Small molecules in swab extracts from microbial growth on wetted wood

Coupons cut from 30 wood species were left to be colonized by microbes from the air, wetted, and held at high humidity for several weeks. The microbial growth that formed on their surfaces was then swabbed and extracted. The compounds were named by matching their fragment spectra against reference libraries, which yields only a short list of confidently identified molecules.

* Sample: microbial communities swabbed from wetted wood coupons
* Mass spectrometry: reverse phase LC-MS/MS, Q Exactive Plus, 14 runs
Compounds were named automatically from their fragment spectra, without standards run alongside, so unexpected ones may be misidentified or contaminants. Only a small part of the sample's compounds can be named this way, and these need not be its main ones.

name	runs identified in
Glutamic acid	9/14
Citric acid	7/14
Fonsecin	6/14
Arginine	4/14
Azelaic acid	4/14
Kotanin	3/14
Pyrophen	3/14

Fonsecin, kotanin and pyrophen are secondary metabolites made by Aspergillus and related moulds, which fits a community in which Aspergillaceae were the most abundant fungal family. Glutamic acid, arginine and citric acid are common primary metabolites, and azelaic acid is a dicarboxylic acid formed by oxidation of fatty acids.